Mitochondrial ribosomal protein L12 (MRPL12) in Chlorocebus sabaeus

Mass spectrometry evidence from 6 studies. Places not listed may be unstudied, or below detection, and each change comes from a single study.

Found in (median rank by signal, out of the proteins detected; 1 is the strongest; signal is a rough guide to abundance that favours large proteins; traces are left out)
COS-7 cells; no. 260 of 7900 (1 study)
Vero E6 cells (Chlorocebus sabaeus with Severe acute respiratory syndrome coronavirus 2); no. 420 of 1600 (5 studies, 260 to 2500)
Vero E6 cells; no. 2500 of 6100 (1 study)